Canis lupus VCL (Vinculin) [J9P4F3]

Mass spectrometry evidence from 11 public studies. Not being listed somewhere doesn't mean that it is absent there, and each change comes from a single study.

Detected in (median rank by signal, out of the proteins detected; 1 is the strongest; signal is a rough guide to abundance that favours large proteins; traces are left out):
* MDCK cells (Canis lupus familiaris with Influenza A virus): no. 27 of 1300 (1 study)
* SI-6 cells (Canis lupus familiaris with Influenza A virus): no. 35 of 1300 (1 study)
* mammary tumor: no. 68 of 2000 (1 study)
* endothelial colony-forming cells: no. 310 of 7200 (1 study)
* cerebrospinal fluid: no. 690 of 1000 (1 study)

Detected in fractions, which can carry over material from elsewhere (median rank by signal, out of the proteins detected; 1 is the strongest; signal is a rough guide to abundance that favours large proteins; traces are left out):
* adipose-derived mesenchymal stem cells, culture medium: no. 20 of 580 (2 studies, 18 to 22)
* MDCK cells, extracellular vesicles: no. 78 of 680 (2 studies, 52 to 100)
* dog uterine stromal cells, extracellular vesicles: no. 330 of 2200 (1 study)
* proximal colon, mucus: no. 560 of 3200 (1 study)
* jejunum, mucus: no. 620 of 3500 (1 study)
* ileum, mucus: no. 640 of 3100 (1 study)
* cecum, mucus: no. 610 of 2700 (1 study)
* distal colon, mucus: no. 770 of 3600 (1 study)
* duodenum, mucus: no. 750 of 3300 (1 study)

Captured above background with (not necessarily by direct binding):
* streptavidin pull-downs of APEX2 proximity-labelled proteins from MDCK-II cells; Pals1-APEX2-EGFP with H2O2 (0 min) vs no-peroxide control: 51-fold (n=3)

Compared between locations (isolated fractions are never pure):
* pooled cerebrospinal fluid from dogs; SEC fraction 3 (EV-enriched) vs intact CSF: 4.4-fold higher (n=3)